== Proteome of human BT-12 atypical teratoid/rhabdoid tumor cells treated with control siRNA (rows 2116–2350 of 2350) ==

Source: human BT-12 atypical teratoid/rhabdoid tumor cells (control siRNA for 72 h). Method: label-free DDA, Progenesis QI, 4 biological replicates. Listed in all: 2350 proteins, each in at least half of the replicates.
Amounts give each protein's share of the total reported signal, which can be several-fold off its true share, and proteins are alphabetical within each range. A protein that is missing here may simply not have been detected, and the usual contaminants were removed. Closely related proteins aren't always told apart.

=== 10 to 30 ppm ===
ATP-binding cassette sub-family F member 3 (ABCF3); DNA dC->dU-editing enzyme APOBEC-3C (APOBEC3C); Deoxycytidine kinase (DCK); N(G),N(G)-dimethylarginine dimethylaminohydrolase 1 (DDAH1); Deoxyhypusine synthase (DHPS); Dehydrogenase/reductase SDR family member 7 (DHRS7); Prolyl endopeptidase FAP (FAP); FAST kinase domain-containing protein 5, mitochondrial (FASTKD5); Squalene synthase (FDFT1); Large ribosomal subunit protein bL17m (MRPL17); Notchless protein homolog 1 (NLE1); Nucleolar complex protein 4 homolog (NOC4L); Polynucleotide 5'-hydroxyl-kinase NOL9 (NOL9); NudC domain-containing protein 2 (NUDCD2); Pyridoxal phosphate homeostasis protein (PLPBP); Phosphopantothenate--cysteine ligase (PPCS); 5'-AMP-activated protein kinase subunit gamma-2 (PRKAG2).
Rab3 GTPase-activating protein non-catalytic subunit (RAB3GAP2); RNA binding protein fox-1 homolog 2 (RBFOX2); RNA-binding protein 42 (RBM42); Replication factor C subunit 2 (RFC2); E3 ubiquitin-protein ligase BRE1A (RNF20); Protein S100-A16 (S100A16); Splicing factor 3B subunit 5 (SF3B5); Solute carrier family 35 member F6 (SLC35F6); Structural maintenance of chromosomes protein 4 (SMC4); Tight junction protein 2 (TJP2); Transportin-3 (TNPO3); Vacuolar protein sorting-associated protein 33A (VPS33A); Exportin-4 (XPO4).

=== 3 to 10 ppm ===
Alanine--tRNA ligase, mitochondrial (AARS2); Iron-sulfur clusters transporter ABCB7, mitochondrial (ABCB7); ATP-binding cassette sub-family C member 2 (ABCC2); Putative protein-lysine deacylase ABHD14B (ABHD14B); Abl interactor 2 (ABI2); Cytoplasmic aconitate hydratase (ACO1); Disintegrin and metalloproteinase domain-containing protein 17 (ADAM17); Adhesion G-protein coupled receptor G1 (ADGRG1); ATPase family gene 2 protein homolog A (AFG2A).
Dolichyl-phosphate beta-glucosyltransferase (ALG5); RNA helicase aquarius (AQR); Brefeldin A-inhibited guanine nucleotide-exchange protein 2 (ARFGEF2); ADP-ribosylation factor-like protein 3 (ARL3); Armadillo repeat-containing protein 1 (ARMC1); Armadillo repeat-containing protein 8 (ARMC8); Tether containing UBX domain for GLUT4 (ASPSCR1); Ubiquitin-like-conjugating enzyme ATG3 (ATG3); Calcium-transporting ATPase type 2C member 1 (ATP2C1).
V-type proton ATPase subunit F (ATP6V1F); BAR/IMD domain-containing adapter protein 2-like 1 (BAIAP2L1); Ester hydrolase C11orf54 (C11orf54); UPF0598 protein C8orf82 (C8orf82); Peripheral plasma membrane protein CASK (CASK); CD2-associated protein (CD2AP); Cell division cycle protein 27 homolog (CDC27); Cyclin-dependent kinase 9 (CDK9); Cysteine and histidine-rich domain-containing protein 1 (CHORDC1).
CCR4-NOT transcription complex subunit 1 (CNOT1); CCR4-NOT transcription complex subunit 11 (CNOT11); Conserved oligomeric Golgi complex subunit 8 (COG8); COMM domain-containing protein 3 (COMMD3); Macrophage colony-stimulating factor 1 (CSF1); Beta-catenin-like protein 1 (CTNNBL1); 1,25-dihydroxyvitamin D(3) 24-hydroxylase, mitochondrial (CYP24A1); mRNA-decapping enzyme 1A (DCP1A); Epithelial discoidin domain-containing receptor 1 (DDR1).
Probable ATP-dependent RNA helicase DDX20 (DDX20); Probable ATP-dependent RNA helicase DDX23 (DDX23); Probable ATP-dependent RNA helicase DDX28 (DDX28); Probable ATP-dependent RNA helicase DDX49 (DDX49); Deoxyribose-phosphate aldolase (DERA); Endoribonuclease Dicer (DICER1); Exosome complex exonuclease RRP44 (DIS3); Dickkopf-related protein 1 (DKK1); DnaJ homolog subfamily C member 13 (DNAJC13).
Developmentally-regulated GTP-binding protein 2 (DRG2); Translation initiation factor eIF2B subunit alpha (EIF2B1); Erbin (ERBIN); Endoplasmic reticulum-Golgi intermediate compartment protein 3 (ERGIC3); Exosome complex component RRP41 (EXOSC4); FAS-associated factor 1 (FAF1); F-box only protein 22 (FBXO22); Alpha-ketoglutarate-dependent dioxygenase FTO (FTO); Tissue alpha-L-fucosidase (FUCA1).
Gamma-aminobutyric acid receptor-associated protein-like 2 (GABARAPL2); Glomulin (GLMN); Guanine nucleotide-binding protein-like 1 (GNL1); Golgin subfamily A member 4 (GOLGA4); Glycerol-3-phosphate acyltransferase 3 (GPAT3); Hydroxyacylglutathione hydrolase, mitochondrial (HAGH); Haloacid dehalogenase-like hydrolase domain-containing protein 2 (HDHD2); Haloacid dehalogenase-like hydrolase domain-containing protein 3 (HDHD3); Hepatocyte growth factor-regulated tyrosine kinase substrate (HGS).
Adenosine 5'-monophosphoramidase HINT3 (HINT3); HLA class I histocompatibility antigen, alpha chain F (HLA-F); Serine protease HTRA2, mitochondrial (HTRA2); Interferon-induced 35 kDa protein (IFI35); Intraflagellar transport protein 27 homolog (IFT27); Integrator complex subunit 4 (INTS4); Importin-11 (IPO11); Iron-responsive element-binding protein 2 (IREB2); Integrin alpha-6 (ITGA6).
Inositol 1,4,5-trisphosphate-gated calcium channel ITPR1 (ITPR1); Intersectin-1 (ITSN1); KN motif and ankyrin repeat domain-containing protein 2 (KANK2); E3 ubiquitin-protein ligase KCMF1 (KCMF1); Keratinocyte-associated transmembrane protein 2 (KCT2); Lysine-specific demethylase 3B (KDM3B); Importin subunit alpha-5 (KPNA1); Glutathione S-transferase LANCL1 (LANCL1); U6 snRNA-associated Sm-like protein LSm7 (LSM7).
Protein LTV1 homolog (LTV1); Microtubule-associated protein 1 light chain 3 beta (MAP1LC3B); Mitogen-activated protein kinase 14 (MAPK14); Methionine aminopeptidase 2 (METAP2); Melanoma inhibitory activity protein 2 (MIA2); CDK-activating kinase assembly factor MAT1 (MNAT1); Protein MON2 homolog (MON2); Large ribosomal subunit protein uL14m (MRPL14); Large ribosomal subunit protein uL29m (MRPL47).
Large ribosomal subunit protein mL48 (MRPL48); Methylsterol monooxygenase 1 (MSMO1); NADH-ubiquinone oxidoreductase chain 4 (MT-ND4); Mevalonate kinase (MVK); NBAS subunit of NRZ tethering complex (NBAS); Condensin complex subunit 1 (NCAPD2); Condensin complex subunit 2 (NCAPH); Neurochondrin (NCDN); Adaptin ear-binding coat-associated protein 1 (NECAP1).
Serine/threonine-protein kinase Nek9 (NEK9); Negative elongation factor B (NELFB); Negative elongation factor C/D (NELFCD); Merlin (NF2); 60S ribosomal export protein NMD3 (NMD3); NPC intracellular cholesterol transporter 1 (NPC1); Nuclear receptor-binding protein (NRBP1); N-terminal Xaa-Pro-Lys N-methyltransferase 1 (NTMT1); Cancer-related nucleoside-triphosphatase (NTPCR).
Acyl-coenzyme A diphosphatase NUDT19 (NUDT19); 2'-5'-oligoadenylate synthase 1 (OAS1); 2'-5'-oligoadenylate synthase 2 (OAS2); 2'-5'-oligoadenylate synthase-like protein (OASL); Opioid growth factor receptor (OGFR); Oxysterol-binding protein-related protein 9 (OSBPL9); Endoplasmic reticulum protein SC65 (P3H4); Platelet-activating factor acetylhydrolase IB subunit alpha2 (PAFAH1B2); 4'-phosphopantetheine phosphatase (PANK4).
Protein disulfide-isomerase A5 (PDIA5); Pyridoxal-dependent decarboxylase domain-containing protein 1 (PDXDC1); Peflin (PEF1); Phosphatidylinositol 4-kinase type 2-alpha (PI4K2A); GPI-anchor transamidase component PIGS (PIGS); PITH domain-containing protein 1 (PITHD1); Urokinase-type plasminogen activator (PLAU); Putative phospholipase B-like 2 (PLBD2); Phosphomevalonate kinase (PMVK).
Serine/threonine-protein phosphatase 4 regulatory subunit 3A (PPP4R3A); Protein phosphatase PTC7 homolog (PPTC7); Protein arginine N-methyltransferase 3 (PRMT3); Mitochondrial ribonuclease P catalytic subunit (PRORP); Proteasome assembly chaperone 3 (PSMG3); Peroxisomal membrane protein 4 (PXMP4); RNA-binding protein 12B (RBM12B); RNA-binding protein 27 (RBM27); RNA 3'-terminal phosphate cyclase-like protein (RCL1).
RalBP1-associated Eps domain-containing protein 1 (REPS1); Mitochondrial Rho GTPase 1 (RHOT1); Serine/threonine-protein kinase RIO2 (RIOK2); Ribosomal protein uL30-like (RPL7L1); Ras-related GTP-binding protein A (RRAGA); RRP12-like protein (RRP12); Ribosomal RNA-processing protein 8 (RRP8); RNA 3'-terminal phosphate cyclase (RTCA); RNA polymerase-associated protein RTF1 homolog (RTF1).
Sec1 family domain-containing protein 2 (SCFD2); Epimerase family protein SDR39U1 (SDR39U1); Protein transport protein Sec16A (SEC16A); Serpin B8 (SERPINB8); Splicing factor 3A subunit 2 (SF3A2); Nucleotide exchange factor SIL1 (SIL1); Paired amphipathic helix protein Sin3a (SIN3A); Mitochondrial ornithine transporter 1 (SLC25A15); Acetyl-coenzyme A transporter 1 (SLC33A1).
Spermine synthase (SMS); SNW domain-containing protein 1 (SNW1); Syntaxin-18 (STX18); SUN domain-containing protein 1 (SUN1); SUN domain-containing protein 2 (SUN2); Tubulin-specific chaperone D (TBCD); THO complex subunit 2 (THOC2); Cytotoxic granule associated RNA binding protein TIA1 (TIA1); Transmembrane protein 115 (TMEM115).
Mitochondrial import receptor subunit TOM34 (TOMM34); DNA topoisomerase 2-alpha (TOP2A); DNA topoisomerase 2-beta (TOP2B); Trafficking protein particle complex subunit 12 (TRAPPC12); Tripartite motif-containing protein 14 (TRIM14); E3 ubiquitin-protein ligase TRIM22 (TRIM22); TELO2-interacting protein 1 homolog (TTI1); Protein tweety homolog 3 (TTYH3); Gamma-tubulin complex component 2 (TUBGCP2).
(E3-independent) E2 ubiquitin-conjugating enzyme (UBE2O); Ubiquitin-like domain-containing CTD phosphatase 1 (UBLCP1); E3 ubiquitin-protein ligase UHRF1 (UHRF1); Unhealthy ribosome biogenesis protein 2 homolog (URB2); Ubiquitin carboxyl-terminal hydrolase 15 (USP15); Ubiquitin carboxyl-terminal hydrolase 3 (USP3); Ubiquitin carboxyl-terminal hydrolase 47 (USP47); Wings apart-like protein homolog (WAPL); Tyrosine-protein kinase Yes (YES1).
Synaptobrevin homolog YKT6 (YKT6); Zinc finger CCCH domain-containing protein 4 (ZC3H4).

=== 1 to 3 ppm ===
ATPase family gene 2 protein homolog B (AFG2B); CD109 antigen (CD109); COMM domain-containing protein 4 (COMMD4); Dystrophin (DMD); Dynein axonemal assembly factor 5 (DNAAF5); EF-hand domain-containing protein D2 (EFHD2); Integrator complex subunit 14 (INTS14); Lon protease homolog 2, peroxisomal (LONP2); Leucine-rich repeat and WD repeat-containing protein 1 (LRWD1); Mini-chromosome maintenance complex-binding protein (MCMBP); Nuclear factor NF-kappa-B p100 subunit (NFKB2); PAX3- and PAX7-binding protein 1 (PAXBP1); Protein RRP5 homolog (PDCD11); Phosphatidylinositol 4-kinase alpha (PI4KA); 5'-AMP-activated protein kinase subunit gamma-1 (PRKAG1); Secernin-1 (SCRN1); Protein transport protein Sec24B (SEC24B); SID1 transmembrane family member 2 (SIDT2); Superkiller complex protein 3 (SKIC3); SWI/SNF-related matrix-associated actin-dependent regulator of chromatin subfamily A containing DEAD/H box 1 (SMARCAD1); Tumor necrosis factor receptor superfamily member 10B (TNFRSF10B); Vacuolar protein sorting-associated protein 51 homolog (VPS51).

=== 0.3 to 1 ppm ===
Cyclin-dependent kinase 5 (CDK5).